Danio rerio myo1d – Unconventional myosin-Id

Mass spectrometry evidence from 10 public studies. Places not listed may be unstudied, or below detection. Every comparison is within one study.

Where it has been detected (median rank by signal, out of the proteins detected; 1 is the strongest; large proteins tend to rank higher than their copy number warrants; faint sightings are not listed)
- gut | no. 75 of 480 (1 study)
- PAC2 cells | no. 380 of 6400 (1 study)
- gastrointestinal tract | no. 240 of 1700 (1 study)
- brain | no. 270 of 800 (1 study)
- heart atrium | no. 390 of 830 (1 study)
- retina | no. 610 of 1300 (1 study)
- liver | no. 1600 of 5200 (1 study)
- larva | no. 2100 of 6000 (1 study)
- embryo | no. 3000 of 7700 (1 study)
- larval trunk | no. 2800 of 6800 (1 study)

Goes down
- zebrafish PAC2 embryonic cell line cultured cells; day 28 (late stationary phase) vs day 4 (early exponential phase): 2x (n=3)
- zebrafish PAC2 embryonic cell line cultured cells; day 18 (early stationary phase) vs day 7 (mid-exponential phase): 2x (n=3)